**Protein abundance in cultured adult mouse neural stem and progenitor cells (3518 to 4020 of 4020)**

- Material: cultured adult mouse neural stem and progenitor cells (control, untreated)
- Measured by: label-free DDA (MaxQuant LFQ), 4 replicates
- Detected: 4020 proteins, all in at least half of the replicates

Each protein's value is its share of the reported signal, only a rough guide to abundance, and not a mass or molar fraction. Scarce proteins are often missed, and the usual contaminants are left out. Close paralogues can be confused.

- Dgcr8  8.5 ppm
- Xpnpep3  8.5 ppm
- Map3k20  8.5 ppm, seen in 3 of 4
- Hpcal1  8.5 ppm, seen in 3 of 4
- Man2c1  8.5 ppm
- Scaf1  8.4 ppm, seen in 3 of 4
- Ptgds  8.4 ppm, seen in 3 of 4
- Rgs10  8.4 ppm, seen in 3 of 4
- Hmmr  8.4 ppm, seen in 2 of 4
- Stx18  8.4 ppm
- Setd1a  8.4 ppm
- Pdcl  8.4 ppm
- Fbxo2  8.4 ppm
- Lrrc8a  8.4 ppm
- Adgrl2  8.4 ppm, seen in 3 of 4
- Cpsf4  8.4 ppm
- Cdkn2c  8.4 ppm
- Cdc42se2  8.4 ppm, seen in 3 of 4
- Ints10  8.3 ppm
- Ercc6l  8.3 ppm, seen in 3 of 4
- Nr3c1  8.3 ppm
- Gas1  8.3 ppm, seen in 3 of 4
- Atg5  8.3 ppm
- Cwf19l1  8.3 ppm, seen in 3 of 4
- Notch1  8.3 ppm, seen in 3 of 4
- Rcor2  8.3 ppm
- Ampd3  8.2 ppm, seen in 2 of 4
- Chlsn  8.2 ppm, seen in 3 of 4
- Cers5  8.2 ppm
- Fbxw8  8.2 ppm
- Tssc4  8.2 ppm, seen in 3 of 4
- Rev3l  8.1 ppm
- Tsc22d1  8.1 ppm, seen in 2 of 4
- Nit1  8.1 ppm
- Nsa2  8.1 ppm
- Stx16  8.1 ppm, seen in 3 of 4
- Smyd5  8.1 ppm
- Tmem126a  8.1 ppm, seen in 3 of 4
- Zwilch  8.1 ppm, seen in 3 of 4
- Max  8.1 ppm
- Mettl14  8.1 ppm, seen in 3 of 4
- Dnase2  8 ppm
- Astn1  8 ppm, seen in 3 of 4
- Dnaaf10  8 ppm, seen in 3 of 4
- Fn3krp  8 ppm
- Ube2r2  8 ppm, seen in 3 of 4
- Med17  8 ppm
- Kat7  8 ppm
- Znf24  8 ppm, seen in 3 of 4
- Dcaf1  8 ppm
- Ptp4a2  8 ppm, seen in 3 of 4
- Dhcr24  8 ppm, seen in 3 of 4
- Synj2bp  8 ppm
- Dlgap4  8 ppm
- Them6  8 ppm, seen in 3 of 4
- Plekho2  8 ppm, seen in 2 of 4
- Brd1  8 ppm
- Map6  8 ppm, seen in 3 of 4
- Edem3  7.9 ppm
- Phlpp1  7.9 ppm
- Tmem120a  7.9 ppm
- Adam17  7.9 ppm, seen in 3 of 4
- Rsl24d1  7.9 ppm
- Med24  7.9 ppm
- Orc3  7.9 ppm
- Brms1l  7.9 ppm, seen in 3 of 4
- Rab12  7.9 ppm
- Dctn5  7.9 ppm, seen in 3 of 4
- Pi4kb  7.8 ppm
- Lmbrd1  7.8 ppm, seen in 2 of 4
- Slc2a1  7.8 ppm, seen in 3 of 4
- Smap2  7.8 ppm
- Ube3c  7.8 ppm, seen in 3 of 4
- Tbc1d13  7.8 ppm
- Rpp25l  7.8 ppm
- Ccdc51  7.7 ppm
- Racgap1  7.7 ppm
- Spryd4  7.7 ppm
- Phf10  7.7 ppm, seen in 3 of 4
- Med4  7.7 ppm
- Timm21  7.7 ppm
- Haus5  7.7 ppm, seen in 3 of 4
- Rnf214  7.7 ppm
- Trim24  7.7 ppm
- Ampd2  7.7 ppm, seen in 3 of 4
- Tars3  7.7 ppm
- Znf148  7.7 ppm, seen in 3 of 4
- Stx4  7.6 ppm, seen in 3 of 4
- Ric8a  7.6 ppm
- Rrp15  7.6 ppm
- Cdc27  7.6 ppm
- Mcam  7.6 ppm
- Gpat4  7.6 ppm
- Gnpda2  7.6 ppm, seen in 3 of 4
- Casp6  7.6 ppm
- Iba57  7.6 ppm, seen in 2 of 4
- Vps18  7.6 ppm
- Mitochondrial protein C2orf69 homolog (Q9D9H8)  7.6 ppm, seen in 2 of 4
- Gps2  7.5 ppm
- Rrp8  7.5 ppm
- Commd5  7.5 ppm, seen in 3 of 4
- Tcf12  7.5 ppm, seen in 3 of 4
- Garem2  7.5 ppm, seen in 2 of 4
- Nde1  7.5 ppm, seen in 3 of 4
- Htt  7.5 ppm, seen in 3 of 4
- Tcf25  7.5 ppm, seen in 3 of 4
- Med29  7.4 ppm
- Yap1  7.4 ppm, seen in 3 of 4
- Ppp1r21  7.4 ppm, seen in 3 of 4
- Dbr1  7.4 ppm, seen in 3 of 4
- Kdm4a  7.4 ppm
- Ddx24  7.4 ppm, seen in 3 of 4
- Clk3  7.4 ppm, seen in 3 of 4
- Tut7  7.4 ppm, seen in 3 of 4
- Igsf8  7.4 ppm, seen in 2 of 4
- Esf1  7.4 ppm
- Mapk9/Mapk10  7.4 ppm
- Vps37b  7.4 ppm, seen in 3 of 4
- Hm13  7.4 ppm
- Commd2  7.4 ppm
- Hdac4  7.4 ppm
- Pros1  7.4 ppm, seen in 3 of 4
- Tbc1d4  7.4 ppm
- Mpc2  7.4 ppm
- Acot9/Acot10  7.3 ppm
- Sorbs1  7.3 ppm
- Ssbp3/Ssbp2  7.3 ppm
- Lsm1  7.3 ppm
- Diaph1  7.3 ppm
- Txndc16  7.3 ppm, seen in 2 of 4
- Bcs1l  7.3 ppm, seen in 3 of 4
- Arl6  7.3 ppm
- Psmg2  7.3 ppm
- Setdb1  7.3 ppm
- Fdx1  7.3 ppm, seen in 2 of 4
- Ddx52  7.3 ppm, seen in 3 of 4
- Hid1  7.2 ppm
- Fanci  7.2 ppm
- Prkca  7.2 ppm
- Anxa1  7.2 ppm, seen in 3 of 4
- Kcmf1  7.2 ppm
- Ankrd28  7.2 ppm
- UPF0598 protein C8orf82 homolog (Q8VE95)  7.2 ppm, seen in 3 of 4
- Alg11  7.2 ppm, seen in 3 of 4
- Cers2  7.1 ppm, seen in 2 of 4
- Thada  7.1 ppm, seen in 3 of 4
- Nbea  7.1 ppm
- Dgkz  7.1 ppm, seen in 2 of 4
- Spart  7.1 ppm
- Med9  7.1 ppm, seen in 3 of 4
- Clcn4  7.1 ppm
- Pak4  7.1 ppm
- Nck1  7.1 ppm, seen in 3 of 4
- Etv6  7.1 ppm
- Vrk3  7 ppm
- Fbxo22  7 ppm
- Fdx2  7 ppm
- Nrm  6.9 ppm
- Prim1  6.9 ppm, seen in 3 of 4
- Ap1s1  6.9 ppm
- Sez6  6.9 ppm, seen in 3 of 4
- Kif21b  6.9 ppm
- Traf6  6.8 ppm, seen in 3 of 4
- Rexo4  6.8 ppm
- Lsg1  6.8 ppm
- Haus3  6.8 ppm
- Gltp  6.8 ppm, seen in 2 of 4
- Iqsec1  6.8 ppm, seen in 3 of 4
- Rrp1  6.7 ppm, seen in 3 of 4
- Ints2  6.7 ppm
- Rnf7  6.7 ppm
- Nf1  6.7 ppm, seen in 3 of 4
- Ei24  6.7 ppm, seen in 3 of 4
- Ptpmt1  6.7 ppm, seen in 3 of 4
- Micu1  6.7 ppm, seen in 2 of 4
- Rpia  6.6 ppm, seen in 3 of 4
- Gosr1  6.6 ppm, seen in 2 of 4
- Rtkn  6.6 ppm, seen in 3 of 4
- Spats2l  6.6 ppm, seen in 3 of 4
- Myo1c  6.6 ppm, seen in 2 of 4
- Mkln1  6.6 ppm
- Sco2  6.6 ppm, seen in 3 of 4
- Tmem201  6.6 ppm, seen in 3 of 4
- Mpp1  6.5 ppm
- Sptlc2  6.5 ppm
- Frmd8  6.5 ppm
- Rab2b  6.5 ppm, seen in 3 of 4
- Ltbp3  6.5 ppm, seen in 3 of 4
- Ctif  6.5 ppm
- Med15  6.4 ppm
- Plekhb1  6.4 ppm, seen in 2 of 4
- Bmi1  6.4 ppm, seen in 3 of 4
- Cog1  6.4 ppm, seen in 2 of 4
- Ddx54  6.4 ppm, seen in 3 of 4
- Clcn3  6.4 ppm
- Slc1a4  6.4 ppm, seen in 3 of 4
- Mapk8  6.4 ppm
- Taf6  6.4 ppm, seen in 3 of 4
- Pdk2  6.4 ppm, seen in 2 of 4
- Fhl3  6.4 ppm, seen in 3 of 4
- Ngly1  6.4 ppm, seen in 3 of 4
- Polr1d  6.3 ppm
- Mrps14  6.3 ppm, seen in 2 of 4
- Tbc1d5  6.3 ppm
- Pex13  6.3 ppm, seen in 3 of 4
- Man1a2  6.3 ppm, seen in 3 of 4
- Sap30  6.3 ppm, seen in 3 of 4
- Zbtb8os  6.3 ppm, seen in 2 of 4
- Scrn3  6.2 ppm
- Gorab  6.2 ppm, seen in 2 of 4
- Mphosph6  6.2 ppm
- Tdrd3  6.2 ppm
- Sdhd  6.2 ppm, seen in 3 of 4
- Cdyl  6.2 ppm, seen in 3 of 4
- Shoc2  6.1 ppm, seen in 2 of 4
- Cdk17  6.1 ppm
- Casc3  6.1 ppm, seen in 3 of 4
- Cnot11  6.1 ppm, seen in 3 of 4
- Bet1  6.1 ppm, seen in 2 of 4
- Gna14  6 ppm, seen in 2 of 4
- Apaf1  6 ppm
- Chka  6 ppm, seen in 3 of 4
- Ndufaf5  6 ppm
- Cers1  6 ppm, seen in 3 of 4
- Ankrd46  6 ppm
- B3galt6  5.9 ppm, seen in 3 of 4
- Wbp4  5.9 ppm, seen in 3 of 4
- Nrcam  5.9 ppm
- Ccny  5.9 ppm
- Upf2  5.8 ppm
- Trmt6  5.8 ppm
- Tmed5  5.8 ppm, seen in 3 of 4
- Gpr107  5.8 ppm, seen in 3 of 4
- Cdk2ap1/Cdk2ap2  5.8 ppm, seen in 2 of 4
- Dmd  5.8 ppm, seen in 3 of 4
- Mark3  5.8 ppm, seen in 2 of 4
- Retsat  5.8 ppm, seen in 2 of 4
- Kri1  5.8 ppm, seen in 3 of 4
- Fkbp11  5.8 ppm, seen in 2 of 4
- Toe1  5.8 ppm, seen in 3 of 4
- Ift22  5.8 ppm, seen in 3 of 4
- Rnf114  5.8 ppm, seen in 2 of 4
- Nsrp1  5.7 ppm, seen in 3 of 4
- Atp6ap1  5.7 ppm, seen in 2 of 4
- Brat1  5.7 ppm
- Hmgn3  5.7 ppm, seen in 3 of 4
- Fkbp14  5.7 ppm
- Pkn1  5.7 ppm
- Gmppa  5.7 ppm
- Cdc42se1  5.7 ppm, seen in 2 of 4
- Tlk2  5.6 ppm
- Arl2  5.6 ppm, seen in 3 of 4
- Ppfia2  5.6 ppm
- Mcur1  5.6 ppm, seen in 3 of 4
- Cd276  5.6 ppm
- Mapk14  5.6 ppm, seen in 3 of 4
- Pisd  5.6 ppm, seen in 3 of 4
- Spc24  5.5 ppm, seen in 3 of 4
- Ankrd6  5.5 ppm
- Sptlc1  5.5 ppm, seen in 2 of 4
- Mettl13  5.5 ppm, seen in 3 of 4
- Trip13  5.5 ppm
- Rusf1  5.4 ppm, seen in 2 of 4
- Pdpk1  5.4 ppm, seen in 3 of 4
- Cc2d1b  5.4 ppm, seen in 2 of 4
- Zfx  5.4 ppm, seen in 3 of 4
- Trmt1l  5.4 ppm, seen in 2 of 4
- Ubac2  5.4 ppm, seen in 3 of 4
- Mtch1  5.4 ppm, seen in 2 of 4
- Slc35b2  5.3 ppm, seen in 3 of 4
- Rabac1  5.3 ppm, seen in 2 of 4
- Cox20  5.3 ppm, seen in 3 of 4
- Cyb5r1  5.3 ppm, seen in 2 of 4
- Usf1  5.3 ppm, seen in 3 of 4
- Commd1  5.3 ppm, seen in 3 of 4
- Riox1  5.3 ppm, seen in 2 of 4
- Eif2ak2  5.3 ppm, seen in 3 of 4
- Ltn1  5.2 ppm, seen in 3 of 4
- Kdm5b  5.2 ppm, seen in 3 of 4
- Acbd6  5.2 ppm
- Akap8l  5.2 ppm
- Map1b  5.2 ppm, seen in 3 of 4
- Vps4a  5.1 ppm, seen in 2 of 4
- Jmjd6  5.1 ppm, seen in 3 of 4
- Ccser2  5.1 ppm, seen in 3 of 4
- Akt3  5 ppm, seen in 3 of 4
- Med10  5 ppm
- Pex5  5 ppm, seen in 2 of 4
- Timm23  5 ppm, seen in 2 of 4
- Sco1  5 ppm, seen in 2 of 4
- Ing1  5 ppm, seen in 3 of 4
- Tulp3  4.9 ppm, seen in 3 of 4
- Nsmce2  4.9 ppm, seen in 3 of 4
- Chd8  4.9 ppm
- Dglucy  4.9 ppm
- Hsd17b7  4.9 ppm, seen in 2 of 4
- Znf622  4.9 ppm, seen in 3 of 4
- Cdh4  4.9 ppm, seen in 2 of 4
- Cog7  4.9 ppm, seen in 3 of 4
- Rnaseh2b  4.8 ppm, seen in 3 of 4
- Imp3  4.8 ppm, seen in 3 of 4
- Rab39b  4.8 ppm, seen in 3 of 4
- Get4  4.8 ppm, seen in 2 of 4
- Cnnm3  4.8 ppm, seen in 2 of 4
- Clstn1  4.7 ppm, seen in 2 of 4
- Zdhhc17  4.7 ppm
- Cep55  4.7 ppm, seen in 3 of 4
- Opa3  4.7 ppm, seen in 3 of 4
- Use1  4.7 ppm
- Gramd4  4.7 ppm, seen in 3 of 4
- Prkrip1  4.7 ppm, seen in 3 of 4
- Fntb  4.7 ppm, seen in 2 of 4
- Atp6v0a2  4.6 ppm, seen in 3 of 4
- Phax  4.6 ppm, seen in 2 of 4
- Ube2g1  4.6 ppm, seen in 2 of 4
- Ist1  4.5 ppm, seen in 2 of 4
- Ptprf  4.5 ppm, seen in 2 of 4
- Btd  4.5 ppm, seen in 2 of 4
- Smarcal1  4.5 ppm
- Bcl7a  4.5 ppm, seen in 2 of 4
- Pyurf  4.4 ppm, seen in 3 of 4
- Mars2  4.4 ppm
- Clcn7  4.4 ppm, seen in 2 of 4
- Slc30a7  4.4 ppm, seen in 2 of 4
- Sfswap  4.4 ppm
- Plk1  4.4 ppm, seen in 3 of 4
- Prpf39  4.3 ppm, seen in 3 of 4
- Ovca2  4.3 ppm, seen in 2 of 4
- Irs1  4.3 ppm, seen in 3 of 4
- Orc1  4.3 ppm
- Synj1  4.3 ppm, seen in 3 of 4
- Dpy19l1  4.3 ppm, seen in 2 of 4
- Bmpr2  4.2 ppm, seen in 2 of 4
- Gabpb1  4.2 ppm, seen in 3 of 4
- Samd4b  4.2 ppm, seen in 2 of 4
- Protein Njmu-R1 (Q9CYI0)  4.2 ppm, seen in 3 of 4
- Ube2h  4.2 ppm, seen in 2 of 4
- Rab24  4.2 ppm, seen in 2 of 4
- Coq8b  4.2 ppm, seen in 2 of 4
- Ncbp3  4.2 ppm, seen in 2 of 4
- Itch  4.2 ppm, seen in 3 of 4
- Lnpk  4.2 ppm, seen in 3 of 4
- Fadd  4.2 ppm, seen in 3 of 4
- Tacc1  4.2 ppm, seen in 2 of 4
- Triap1  4.1 ppm, seen in 2 of 4
- Tmem175  4.1 ppm, seen in 3 of 4
- Hacl1  4.1 ppm, seen in 2 of 4
- Fhip2a  4.1 ppm
- Arap2  4.1 ppm, seen in 2 of 4
- Ano8  4.1 ppm, seen in 2 of 4
- Pgs1  4.1 ppm, seen in 3 of 4
- Timm17a  4.1 ppm, seen in 2 of 4
- Nudt16l1  4.1 ppm, seen in 2 of 4
- Gbe1  4 ppm, seen in 2 of 4
- Fbxo30  4 ppm
- Ube2e2/Ube2e3  3.9 ppm, seen in 2 of 4
- Abhd16a  3.9 ppm, seen in 2 of 4
- Bag1  3.9 ppm, seen in 2 of 4
- Ccdc86  3.9 ppm, seen in 3 of 4
- Extl2  3.9 ppm, seen in 2 of 4
- Esyt1  3.9 ppm, seen in 2 of 4
- Phrf1  3.9 ppm, seen in 2 of 4
- Pik3r1  3.9 ppm, seen in 3 of 4
- Dhx8  3.9 ppm, seen in 3 of 4
- Ppm1e  3.8 ppm, seen in 2 of 4
- Nabp2  3.8 ppm, seen in 2 of 4
- Arhgef18  3.7 ppm, seen in 3 of 4
- Tnks1bp1  3.7 ppm, seen in 2 of 4
- Zhx1  3.7 ppm, seen in 2 of 4
- Rbm19  3.7 ppm, seen in 2 of 4
- Pter  3.7 ppm, seen in 2 of 4
- Med20  3.6 ppm, seen in 2 of 4
- Smn1  3.6 ppm, seen in 2 of 4
- Hs1bp3  3.6 ppm, seen in 2 of 4
- Ttc4  3.6 ppm, seen in 3 of 4
- Ccna2  3.6 ppm, seen in 3 of 4
- Kct2  3.6 ppm, seen in 2 of 4
- Stx6  3.6 ppm, seen in 2 of 4
- H2-D1  3.6 ppm, seen in 2 of 4
- Triobp  3.5 ppm, seen in 2 of 4
- Leng8  3.5 ppm, seen in 3 of 4
- Pip4k2c  3.5 ppm, seen in 2 of 4
- Commd10  3.5 ppm, seen in 2 of 4
- Mios  3.5 ppm, seen in 2 of 4
- G6pc3  3.5 ppm, seen in 2 of 4
- Eif1ad  3.5 ppm, seen in 2 of 4
- Tsen34  3.5 ppm, seen in 2 of 4
- Cttnbp2  3.5 ppm, seen in 3 of 4
- Znf830  3.4 ppm, seen in 2 of 4
- Dab2  3.4 ppm, seen in 3 of 4
- Parp2  3.4 ppm, seen in 3 of 4
- Gins3  3.4 ppm, seen in 2 of 4
- Itga2  3.4 ppm, seen in 3 of 4
- Borcs7  3.4 ppm, seen in 2 of 4
- Med22  3.3 ppm, seen in 3 of 4
- Xrn1  3.3 ppm, seen in 2 of 4
- Mospd2  3.3 ppm, seen in 2 of 4
- Rxrb  3.3 ppm, seen in 2 of 4
- Sash1  3.3 ppm, seen in 2 of 4
- Ahsa2  3.3 ppm, seen in 2 of 4
- Elapor2  3.3 ppm, seen in 2 of 4
- Slc25a13  3.2 ppm, seen in 2 of 4
- Med31  3.2 ppm
- Trappc4  3.2 ppm
- Aurkb  3.2 ppm, seen in 2 of 4
- Splicing factor C9orf78 homolog (Q3TQI7)  3.1 ppm, seen in 2 of 4
- Mrpl34  3.1 ppm, seen in 3 of 4
- Ahdc1  3.1 ppm, seen in 2 of 4
- Ten1  3.1 ppm, seen in 2 of 4
- Vps35l  3.1 ppm, seen in 2 of 4
- Afg1l  3.1 ppm, seen in 2 of 4
- Ada  3 ppm, seen in 2 of 4
- Ddr2  3 ppm, seen in 2 of 4
- Nsl1  3 ppm, seen in 2 of 4
- Aprt  3 ppm, seen in 2 of 4
- Grk2  2.9 ppm, seen in 2 of 4
- Twsg1  2.9 ppm, seen in 2 of 4
- Cul7  2.9 ppm, seen in 2 of 4
- Msmo1  2.9 ppm, seen in 2 of 4
- Luzp1  2.9 ppm, seen in 2 of 4
- Agpat1  2.9 ppm, seen in 2 of 4
- Atn1  2.8 ppm, seen in 2 of 4
- Yipf3  2.8 ppm, seen in 2 of 4
- Pgghg  2.8 ppm, seen in 2 of 4
- Osbpl2  2.8 ppm, seen in 3 of 4
- Neo1  2.8 ppm, seen in 2 of 4
- Mgat2  2.8 ppm, seen in 2 of 4
- Med25  2.7 ppm, seen in 2 of 4
- Atf7  2.7 ppm, seen in 2 of 4
- Ostm1  2.7 ppm, seen in 2 of 4
- Lancl2  2.7 ppm, seen in 2 of 4
- Fcgrt  2.7 ppm, seen in 2 of 4
- Taf1  2.7 ppm, seen in 3 of 4
- Cyfip2  2.6 ppm, seen in 2 of 4
- Spast  2.6 ppm, seen in 2 of 4
- Gabarapl2  2.6 ppm, seen in 3 of 4
- Qtrt2  2.6 ppm, seen in 2 of 4
- Cybc1  2.6 ppm, seen in 2 of 4
- Snrnp27  2.6 ppm, seen in 2 of 4
- Tgfb2  2.5 ppm, seen in 2 of 4
- Ddx51  2.5 ppm, seen in 2 of 4
- Phf21a  2.5 ppm, seen in 2 of 4
- Mrpl35  2.5 ppm, seen in 2 of 4
- Prkag1  2.5 ppm, seen in 2 of 4
- Pik3ca  2.5 ppm, seen in 2 of 4
- Caap1  2.5 ppm, seen in 3 of 4
- Dad1  2.4 ppm, seen in 2 of 4
- Med23  2.4 ppm, seen in 2 of 4
- Trmt5  2.4 ppm, seen in 2 of 4
- Kif23  2.4 ppm, seen in 2 of 4
- Hgh1  2.4 ppm, seen in 2 of 4
- Parg  2.4 ppm, seen in 2 of 4
- Wdr70  2.4 ppm, seen in 2 of 4
- Gale  2.4 ppm, seen in 2 of 4
- Znf346  2.4 ppm, seen in 2 of 4
- Vangl2  2.4 ppm, seen in 2 of 4
- Tab1  2.4 ppm, seen in 2 of 4
- Dipk2a  2.3 ppm, seen in 2 of 4
- Tjap1  2.3 ppm, seen in 2 of 4
- Evi5  2.3 ppm, seen in 2 of 4
- Vps8  2.3 ppm, seen in 2 of 4
- Uprt  2.3 ppm, seen in 2 of 4
- Ghitm  2.3 ppm, seen in 2 of 4
- Ep300  2.2 ppm, seen in 2 of 4
- Vps37c  2.2 ppm, seen in 2 of 4
- Nol4l  2.2 ppm, seen in 2 of 4
- Ddx55  2.2 ppm, seen in 2 of 4
- Ubr3  2.2 ppm, seen in 3 of 4
- Pard3  2.1 ppm, seen in 2 of 4
- Atp11c  2.1 ppm, seen in 2 of 4
- Mgme1  2.1 ppm, seen in 2 of 4
- Fbn2  2 ppm, seen in 2 of 4
- Rpusd2  2 ppm, seen in 2 of 4
- Pla2g6  2 ppm, seen in 2 of 4
- Trappc13  2 ppm, seen in 2 of 4
- Thap11  2 ppm, seen in 2 of 4
- Slc25a22  2 ppm, seen in 2 of 4
- Mbtd1  2 ppm, seen in 2 of 4
- Nfatc2ip  1.9 ppm, seen in 2 of 4
- Med27  1.9 ppm, seen in 2 of 4
- C1d  1.9 ppm, seen in 2 of 4
- Pitpnc1  1.9 ppm, seen in 2 of 4
- Dock5  1.9 ppm, seen in 2 of 4
- Anln  1.8 ppm, seen in 2 of 4
- Dph2  1.8 ppm, seen in 2 of 4
- Slc15a4  1.7 ppm, seen in 2 of 4
- Glcci1  1.7 ppm, seen in 2 of 4
- Slc25a15  1.7 ppm, seen in 2 of 4
- Brwd3  1.7 ppm, seen in 2 of 4
- Tdrd7  1.7 ppm, seen in 2 of 4
- Cnot6  1.7 ppm, seen in 2 of 4
- Lpcat3  1.7 ppm, seen in 2 of 4
- Kmt2d  1.6 ppm, seen in 2 of 4
- Ntan1  1.5 ppm, seen in 2 of 4
- Pbx3  1.4 ppm, seen in 2 of 4
- Pcsk1n  1.4 ppm, seen in 2 of 4
- Zfand6  1.4 ppm, seen in 2 of 4
- Sphk2  1.3 ppm, seen in 2 of 4
- Arl14ep  1.3 ppm, seen in 2 of 4
- Eef1akmt4/Eef1akmt4-Ece2  1.3 ppm, seen in 2 of 4
- Cetn3  1.3 ppm, seen in 2 of 4
- Rbm12b1/Rbm12b2  1 ppm, seen in 2 of 4
- Ttc17  1 ppm, seen in 2 of 4